CTPS1 – CTP synthase 1 in Homo sapiens [P17812] (entries 1 to 272 of 1088)

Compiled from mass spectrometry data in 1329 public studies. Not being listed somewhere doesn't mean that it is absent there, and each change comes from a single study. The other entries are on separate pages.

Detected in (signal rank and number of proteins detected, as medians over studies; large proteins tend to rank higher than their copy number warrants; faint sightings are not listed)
• COR-L24 cells [#48 of 8500 (1 study)]
• THP-1 cells (Homo sapiens with Semliki Forest virus) [#83 of 4900 (1 study)]
• HUVEC-CS cells [#110 of 5900 (1 study)]
• THP-1 macrophages (Homo sapiens with Vaccinia virus) [#190 of 7200 (1 study)]
• Ewing sarcoma cells [#230 of 7300 (1 study)]
• 1321N1 cells [#300 of 11000 (1 study)]
• NCI-H1650 cells [#180 of 3300 (1 study)]
• THP-1 cells [#220 of 4400 (20 studies, middle half 160 to 360)]
• Panc-1 cells [#260 of 5600 (8 studies, middle half 230 to 320)]
• THP-1 macrophages [#220 of 3200 (9 studies, middle half 170 to 440)]
• A549 cells (Homo sapiens with Simian adenovirus Y25 with Severe acute respiratory syndrome coronavirus 2) [#320 of 6400 (1 study)]
• A549 cells (Homo sapiens with Influenza B virus) [#300 of 5300 (1 study)]
• bladder cancer cell lines [#290 of 4900 (1 study)]
• NT2-D1 cells [#290 of 4800 (1 study)]
• MKL-1 cells (Homo sapiens with Merkel cell polyomavirus) [#260 of 3900 (1 study)]
• placenta barrier model [#360 of 7000 (1 study)]
• NCH82 cells [#220 of 2600 (1 study)]
• NALM-6 cells [#420 of 8100 (1 study)]
• LPS141 cells [#400 of 6600 (1 study)]
• oral squamous cell carcinoma [#330 of 4600 (1 study)]
• MOLT-4 cells [#370 of 5600 (2 studies, 330 to 420)]
• SNU-423 cells [#410 of 6600 (1 study)]
• NCI-H1568 cells [#420 of 7200 (1 study)]
• HEL92.1.7 cells [#390 of 5800 (1 study)]
• SaOS-2 cells [#430 of 7000 (1 study)]
• ACHN cells [#300 of 3400 (1 study)]
• NCI-H660 cells [#510 of 9500 (1 study)]
• MDA-MB-468 cells [#400 of 5600 (5 studies, 180 to 570)]
• SiHa cells (Homo sapiens with Human papillomavirus type 16) [#340 of 3900 (1 study)]
• 143B cells [#360 of 4500 (1 study)]
• lymphoma cell lines [#520 of 9100 (1 study)]
• H4 neuroglioma cells [#320 of 3500 (1 study)]
• THP-1 cells (Homo sapiens with Mycobacterium marinum) [#310 of 3100 (1 study)]
• lymphoblastoid cells [#340 of 3600 (2 studies, 300 to 370)]
• 293T cells (Homo sapiens with Severe acute respiratory syndrome coronavirus 2) [#490 of 7600 (1 study)]
• A673 cells [#440 of 5900 (2 studies, 340 to 540)]
• cancer cell lines [#480 of 6900 (2 studies, 410 to 540)]
• P12-ICHIKAWA cells [#340 of 3300 (1 study)]
• LM3 cells [#420 of 5300 (1 study)]
• 293T cells [#430 of 5400 (2 studies, 340 to 510)]
• HEK293T cells (Homo sapiens with Severe acute respiratory syndrome coronavirus 2) [#420 of 5200 (1 study)]
• cultured cancer cells [#540 of 8300 (1 study)]
• Flp-In T-REx 293 cells [#540 of 8300 (1 study)]
• Patu-T cells [#310 of 2800 (1 study)]
• bone marrow mesenchymal stromal cells [#460 of 5800 (1 study)]
• WaGa cells (Homo sapiens with Merkel cell polyomavirus) [#390 of 4200 (1 study)]
• HEK293 Flp-In cells [#560 of 8400 (1 study)]
• A549 cells (Homo sapiens with Human adenovirus C serotype 5) [#460 of 5600 (1 study)]
• A549-ACE2 cells (Homo sapiens with Severe acute respiratory syndrome coronavirus 2) [#460 of 5700 (3 studies, 400 to 800)]
• SNU-C5 cells (Homo sapiens with Escherichia coli) [#590 of 9100 (1 study)]
• MD55A3 cells [#540 of 7700 (1 study)]
• AC16 cells (Homo sapiens with Severe acute respiratory syndrome coronavirus 2) [#410 of 4400 (1 study)]
• ovarian clear cell carcinoma cells [#490 of 6100 (1 study)]
• BJ-5ta cells [#500 of 6400 (1 study)]
• RS4;11 cells [#480 of 5800 (1 study)]
• SKM-1 cells [#490 of 6000 (1 study)]
• LOUCY cells [#380 of 3600 (1 study)]
• SCaBER cells [#470 of 5400 (1 study)]
• MO3.13 cells [#320 of 2600 (2 studies, 270 to 370)]
• tumor pericytes [#480 of 5600 (1 study)]
• A549-ACE2 cells (Homo sapiens with Severe acute respiratory syndrome-related coronavirus) [#480 of 5700 (1 study)]
• T-REx-293 cells [#540 of 7100 (2 studies, 490 to 590)]
• Expi293F cells [#380 of 3400 (1 study)]
• HK-2 cells (Homo sapiens with Severe acute respiratory syndrome coronavirus 2) [#430 of 4300 (1 study)]
• UM-UC-3 cells [#420 of 4100 (2 studies, 260 to 570)]
• Jurkat cells [#490 of 5600 (19 studies, middle half 370 to 600)]
• HCCLM3 cells [#500 of 5800 (1 study)]
• HBEC3-KT cells [#440 of 4600 (1 study)]
• U2OS cells [#480 of 5400 (17 studies, middle half 370 to 610)]
• ES-2 cells [#450 of 4800 (1 study)]
• myoblasts (Homo sapiens with Zika virus) [#380 of 3300 (1 study)]
• iPSC-derived myoblasts [#500 of 5700 (1 study)]
• HEK293T cells [#470 of 5100 (48 studies, middle half 330 to 590)]
• CCRF-CEM cells [#400 of 3600 (1 study)]
• blood [#390 of 3400 (1 study)]
• HPB-ALL cells [#380 of 3200 (1 study)]
• HPNE cells [#470 of 4900 (1 study)]
• HEK293 cells [#490 of 5300 (50 studies, middle half 350 to 620)]
• BLM cells [#590 of 7700 (1 study)]
• SNU-C5 cells [#600 of 8000 (1 study)]
• PC-3 and PC-3M cells [#350 of 2600 (1 study)]
• KG-1 cells [#530 of 6000 (1 study)]
• PEER cells [#400 of 3400 (1 study)]
• A549 cells [#540 of 6200 (30 studies, middle half 370 to 760)]
• KARPAS-45 cells [#400 of 3400 (1 study)]
• lung microvascular endothelial cells [#460 of 4600 (1 study)]
• MFM223 and MDA-MB-231 cells [#580 of 6900 (1 study)]
• Mono-Mac-6 cells [#540 of 6000 (1 study)]
• A549-ACE2 cells [#520 of 5700 (3 studies, 400 to 1000)]
• SET-2 cells [#540 of 5900 (1 study)]
• KMS-34 cells [#480 of 4700 (1 study)]
• neural stem cells [#640 of 8400 (2 studies, 570 to 720)]
• glioma stem cells [#590 of 7000 (3 studies, 490 to 1300)]
• H226 cells [#400 of 3100 (1 study)]
• HEK293A cells [#470 of 4400 (1 study)]
• MM6 cells [#540 of 5900 (1 study)]
• pancreatic stellate cells [#460 of 4200 (1 study)]
• SEM cells [#640 of 8100 (1 study)]
• Flp-In 293 cells [#620 of 7700 (1 study)]
• OVCAR-8 cells [#550 of 6000 (3 studies, 470 to 620)]
• embryoid bodies [#610 of 7200 (1 study)]
• N/TERT keratinocytes [#490 of 4700 (1 study)]
• OECM-1 cells [#590 of 6700 (1 study)]
• A375 cells [#540 of 5600 (16 studies, middle half 380 to 680)]
• ACH-3P cells [#370 of 2600 (1 study)]
• OPM-2 cells [#660 of 8100 (1 study)]
• TT cells [#660 of 8100 (1 study)]
• T-ALL cells [#510 of 4800 (2 studies, 430 to 590)]
• LS180 cells [#770 of 11000 (1 study)]
• JHOC-5 cells [#620 of 6900 (2 studies, 360 to 870)]
• lentoid bodies [#700 of 8700 (1 study)]
• LP-1 cells [#680 of 8100 (1 study)]
• H1299 cells [#640 of 7300 (3 studies, 510 to 1100)]
• kidney tubular epithelial cells [#730 of 9200 (1 study)]
• ALL-SIL cells [#440 of 3300 (1 study)]
• OCI-AML5 cells [#580 of 5900 (1 study)]
• SK-MEL-147 cells [#680 of 8000 (1 study)]
• neuroblastoma cells [#400 of 2700 (2 studies, 130 to 660)]
• SK-MEL-2 cells [#620 of 6600 (1 study)]
• LUHMES cells [#530 of 4700 (2 studies, 440 to 620)]
• Huh7 cells (Homo sapiens with Severe acute respiratory syndrome coronavirus 2) [#590 of 5900 (2 studies, 570 to 620)]
• A2780 cells [#610 of 6100 (4 studies, 350 to 760)]
• embryonic stem cells [#660 of 7100 (6 studies, 500 to 1500)]
• KG-1a cells [#600 of 6000 (1 study)]
• LN-229 cells [#350 of 2000 (2 studies, 310 to 380)]
• T24 cells [#520 of 4400 (4 studies, 420 to 970)]
• endothelial cells [#520 of 4300 (1 study)]
• induced pluripotent stem cells [#660 of 7000 (20 studies, middle half 550 to 790)]
• RKO cells [#580 of 5200 (9 studies, middle half 540 to 630)]
• triple-negative breast cancer cells [#380 of 2300 (1 study)]
• HFFF2 cells [#650 of 6700 (1 study)]
• Hs 766T cells [#390 of 2400 (2 studies, 370 to 420)]
• SK-N-BE(2) cells [#650 of 6600 (2 studies, 550 to 750)]
• SW480 and SW620 cells [#490 of 3700 (1 study)]
• PSN1 cells [#760 of 8900 (1 study)]
• A549 cells (Homo sapiens with Influenza A virus) [#680 of 7100 (4 studies, 310 to 1200)]
• A549 cells (Homo sapiens with Severe acute respiratory syndrome coronavirus 2) [#510 of 4100 (4 studies, 330 to 660)]
• MRC-5 cells (Homo sapiens with Simian adenovirus Y25 with Severe acute respiratory syndrome coronavirus 2) [#620 of 5900 (1 study)]
• HFFF2 cells (Homo sapiens with Human betaherpesvirus 5) [#670 of 6800 (1 study)]
• PeTa cells [#500 of 3700 (1 study)]
• Hep3B2.1-7 cells [#670 of 6600 (1 study)]
• UT-7 cells [#630 of 5900 (1 study)]
• H4 cells [#590 of 5100 (1 study)]
• PL-21 cells [#630 of 5700 (1 study)]
• PANC-1 and stellate cell co-culture [#390 of 2200 (1 study)]
• SD-1 cells [#630 of 5700 (1 study)]
• MOLT-16 cells [#480 of 3400 (1 study)]
• glioblastoma stem cells [#490 of 3400 (1 study)]
• IMR-32 cells [#470 of 3200 (1 study)]
• H9 embryonic stem cells [#560 of 4600 (1 study)]
• 22Rv1 cells [#600 of 5100 (9 studies, middle half 440 to 1100)]
• SeAx cells [#500 of 3500 (1 study)]
• PLB-985 cells [#650 of 5900 (1 study)]
• GAMG cells [#710 of 7000 (2 studies, 500 to 910)]
• NT2 cells [#660 of 6100 (2 studies, 650 to 670)]
• U251 cells [#630 of 5400 (3 studies, 420 to 700)]
• KURAMOCHI cells [#610 of 5100 (1 study)]
• RD cells (Homo sapiens with Enterovirus A71) [#440 of 2600 (1 study)]
• induced neurons [#660 of 5900 (5 studies, 610 to 930)]
• HaCaT cells (Homo sapiens with Human alphaherpesvirus 1) [#660 of 5800 (1 study)]
• HEL cells [#640 of 5500 (1 study)]
• SH-SY5Y cells [#730 of 7100 (16 studies, middle half 650 to 1100)]
• fibroblasts (Homo sapiens with Murine respirovirus) [#740 of 7300 (1 study)]
• CaOV3 cells [#620 of 5000 (1 study)]
• HFFF-TERT fibroblasts (Homo sapiens with Vaccinia virus) [#720 of 6900 (2 studies, 620 to 830)]
• SIG-M5 cells [#670 of 5800 (1 study)]
• HMy2.C1R cells [#770 of 7700 (1 study)]
• H441 cells [#770 of 7700 (2 studies, 630 to 920)]
• BT-549 cells [#680 of 5900 (4 studies, 440 to 1000)]
• H1792 cells [#480 of 2900 (1 study)]
• cancer-associated fibroblasts [#730 of 6700 (2 studies, 380 to 1100)]
• SW480 cells [#720 of 6500 (9 studies, middle half 660 to 790)]
• Ramos cells [#600 of 4500 (5 studies, 390 to 730)]
• MelJuSo cells [#640 of 5000 (2 studies, 410 to 860)]
• SK-N-BE(2) cells (Homo sapiens with Human alphaherpesvirus 3) [#670 of 5600 (1 study)]
• OVSAHO cells [#630 of 5000 (1 study)]
• LS1034 cells [#800 of 7900 (1 study)]
• HFFF-TERT fibroblasts [#750 of 6900 (2 studies, 630 to 870)]
• Kasumi-1 cells [#610 of 4500 (3 studies, 530 to 820)]
• Ewing sarcoma xenograft tumors (Homo sapiens with Mus musculus) [#680 of 5600 (1 study)]
• fibroblasts (Homo sapiens with human cytomegalovirus) [#740 of 6600 (1 study)]
• SCC13 cells [#600 of 4400 (1 study)]
• iPSC-derived cardiac cells [#750 of 6800 (1 study)]
• ocular surface [#360 of 1600 (1 study)]
• SKOV3-IP1 cells [#720 of 6300 (1 study)]
• MNT-1 cells [#690 of 5800 (2 studies, 420 to 960)]
• U937 cells [#670 of 5400 (6 studies, 640 to 1100)]
• T2 cells [#630 of 4700 (1 study)]
• SK-N-BE(2)-C cells [#630 of 4700 (1 study)]
• BJ fibroblasts [#460 of 2500 (1 study)]
• tear fluid [#480 of 2700 (6 studies, 400 to 1000)]
• HL-60 cells [#620 of 4600 (6 studies, 210 to 770)]
• HPDE cells [#460 of 2500 (1 study)]
• WM239A cells [#780 of 7200 (1 study)]
• ECRF24 cells [#540 of 3300 (1 study)]
• U1 cells (Homo sapiens with Human immunodeficiency virus 1) [#750 of 6400 (1 study)]
• differentiated neural progenitor cells [#720 of 5900 (1 study)]
• olfactory neuroepithelial cells [#510 of 2900 (1 study)]
• ERα-CALUX cells [#640 of 4700 (1 study)]
• GP2d cells [#740 of 6200 (1 study)]
• Huh7 xenograft tumor (Homo sapiens with Mus musculus) [#620 of 4400 (1 study)]
• hTERT RPE-1 cells [#800 of 7100 (3 studies, 780 to 830)]
• MOLM-13 cells [#660 of 4800 (4 studies, 290 to 940)]
• 3D bone model [#550 of 3300 (1 study)]
• ME-1 cells [#720 of 5800 (1 study)]
• SUP-T1 cells [#500 of 2700 (2 studies, 320 to 670)]
• SU-DIPGXIII cells [#490 of 2600 (1 study)]
• AC16 cells [#770 of 6500 (2 studies, 650 to 890)]
• RC-K8 cells [#850 of 7800 (1 study)]
• VL-17A cells [#760 of 6100 (1 study)]
• HK-2 cells [#660 of 4600 (2 studies, 380 to 940)]
• 1BR3-hTERT cells [#840 of 7400 (1 study)]
• pluripotent stem cell-derived neurons [#620 of 4100 (1 study)]
• A431/CCKBR cells [#580 of 3500 (1 study)]
• dental pulp stem cells [#650 of 4400 (1 study)]
• EOL-1 cells [#750 of 5900 (1 study)]
• hESC-derived organoids [#830 of 7200 (1 study)]
• SK-MEL-28 cells [#820 of 7000 (2 studies, 450 to 1200)]
• 451Lu cells [#620 of 4000 (1 study)]
• LX-2 cells [#850 of 7300 (2 studies, 610 to 1100)]
• iPSC-derived neurons [#800 of 6600 (5 studies, 270 to 1400)]
• DAOY cells [#760 of 5900 (2 studies, 640 to 880)]
• LS174T cells [#680 of 4700 (2 studies, 630 to 740)]
• cholangiocytes [#860 of 7500 (1 study)]
• low-grade serous ovarian cancer cells [#580 of 3400 (1 study)]
• WI-38 cells [#500 of 2500 (1 study)]
• C1R cells [#470 of 2200 (1 study)]
• MM.1S cells [#740 of 5400 (7 studies, 550 to 1300)]
• cervical squamous cell carcinoma cells [#800 of 6300 (1 study)]
• SUIT-2.028 cells [#420 of 1700 (1 study)]
• iPSC-derived neural cells [#910 of 8300 (1 study)]
• iPSC-derived endothelial cells [#820 of 6700 (1 study)]
• DU145 cells [#790 of 6200 (2 studies, 650 to 930)]
• iPSC-derived dopaminergic neurons [#940 of 8800 (1 study)]
• osteosarcoma cells [#850 of 7100 (1 study)]
• DLD-1 cells [#660 of 4200 (8 studies, middle half 610 to 760)]
• SU.86.86 cells [#900 of 7900 (1 study)]
• hTERT-BJ-5ta fibroblasts [#490 of 2300 (1 study)]
• OCI cells [#540 of 2900 (1 study)]
• iPSC-derived neuronal cells [#890 of 7600 (1 study)]
• SW620 cells [#730 of 5000 (6 studies, 550 to 1000)]
• KBM-7 cells [#890 of 7500 (1 study)]
• SK-N-SH cells (Homo sapiens with Severe acute respiratory syndrome coronavirus 2) [#700 of 4600 (1 study)]
• MCF7-TR cells [#580 of 3100 (1 study)]
• cultured breast cell line [#860 of 6900 (1 study)]
• HT-1080 cells [#730 of 5000 (5 studies, 450 to 830)]
• SUM159PT cells [#780 of 5600 (5 studies, 670 to 1400)]
• ABC-1 cells [#600 of 3300 (1 study)]
• HAP1 cells [#870 of 7100 (11 studies, middle half 750 to 950)]
• bronchial epithelial cells (Homo sapiens with Severe acute respiratory syndrome coronavirus 2) [#760 of 5400 (1 study)]
• H1688 cells [#490 of 2200 (1 study)]
• mesangial cells [#860 of 6800 (1 study)]
• SK-MEL-239 cells [#720 of 4700 (1 study)]
• cardiac fibroblasts [#600 of 3200 (2 studies, 540 to 650)]
• SK-N-SH cells (Homo sapiens with Japanese encephalitis virus) [#600 of 3200 (1 study)]
• KYSE-270 cells [#960 of 8300 (1 study)]
• pluripotent stem cells [#800 of 5600 (1 study)]
• PC-3 cells [#770 of 5200 (9 studies, middle half 750 to 860)]
• HCC827 cells [#720 of 4500 (2 studies, 410 to 1000)]
• OCI-AML2 cells [#770 of 5200 (2 studies, 520 to 1000)]
• WPMY-1 cells [#590 of 3100 (1 study)]
• LM2 cells [#920 of 7400 (1 study)]
• neural stem cell spheroids [#550 of 2600 (1 study)]
• SUIT-2 cells [#520 of 2300 (2 studies, 450 to 580)]
• MCF7 and T47D cells [#930 of 7400 (1 study)]
• colon cancer cells [#850 of 6100 (1 study)]
• A549-hACE2 cells (Homo sapiens with Severe acute respiratory syndrome coronavirus 2) [#890 of 6700 (1 study)]
• RD cells [#960 of 7700 (2 studies, 830 to 1100)]
• HCT116 cells [#790 of 5300 (33 studies, middle half 630 to 1000)]
• HCC38 cells [#340 of 960 (1 study)]
• AML cells [#840 of 5800 (4 studies, 260 to 2400)]
• Calu-3 cells (Homo sapiens with Severe acute respiratory syndrome coronavirus 2) [#940 of 7400 (4 studies, 780 to 1400)]